## Btg3 (Protein BTG3), Mus musculus

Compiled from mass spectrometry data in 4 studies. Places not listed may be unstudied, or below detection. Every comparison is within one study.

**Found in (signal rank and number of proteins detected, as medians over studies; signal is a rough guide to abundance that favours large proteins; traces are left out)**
CD8+ T cells	#4500 of 7900 (1 study)
hepatoma cells	#5400 of 8600 (1 study)

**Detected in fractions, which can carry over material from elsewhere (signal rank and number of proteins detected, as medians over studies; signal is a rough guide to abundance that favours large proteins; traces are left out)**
brain microvessels, microvascular fragments	#1900 of 9100 (1 study)

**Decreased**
200 nM halofuginone (5 h) vs untreated, in eIF2α S/S cells [mouse embryonic fibroblasts with wild-type eIF2α (S/S)]: 1.7x (n=2)
200 nM halofuginone (5 h) vs untreated, in eIF2α A/A cells [mouse embryonic fibroblasts with non-phosphorylatable eIF2α (S51A, A/A)]: 1.5x (n=2)